PBANKA_0704700 conserved Plasmodium protein, unknown function in Plasmodium berghei

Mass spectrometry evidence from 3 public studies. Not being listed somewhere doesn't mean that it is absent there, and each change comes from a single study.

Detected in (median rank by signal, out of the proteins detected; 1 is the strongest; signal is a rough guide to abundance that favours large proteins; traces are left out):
* schizonts | #780 of 1800 (1 study)
* zygotes | #690 of 1200 (1 study)

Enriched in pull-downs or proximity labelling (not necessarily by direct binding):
* anti-RFP pull-downs from Plasmodium berghei ANKA gametocytes; mCherry-PP1c pull-down vs wild-type control pull-down: 2.6x (n=5)